CHLRE_05g241450v5, SRP54-type proteins GTP-binding domain-containing protein in Chlamydomonas reinhardtii

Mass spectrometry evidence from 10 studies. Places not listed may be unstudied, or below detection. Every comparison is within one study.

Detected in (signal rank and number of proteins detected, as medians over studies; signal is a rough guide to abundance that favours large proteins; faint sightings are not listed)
- cultured cells	no. 1300 of 2700 (9 studies, middle half 1200 to 1600)

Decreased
- Chlamydomonas reinhardtii CC-4349 cells grown photoautotrophically | very low CO2 (24 h) vs high CO2, in wild type | 2.4× (n=6)

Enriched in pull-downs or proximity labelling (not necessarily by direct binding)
- anti-HA pull-downs of plastid ribosomes (uL5c-HA) from Chlamydomonas reinhardtii CC-1690 cells vs anti-HA pull-downs from Chlamydomonas reinhardtii CC-1690 cells without HA-tagged protein | uL5c-HA pull-down vs untagged control, both at 25 °C | quantified only in L5-HA 25C (n=3)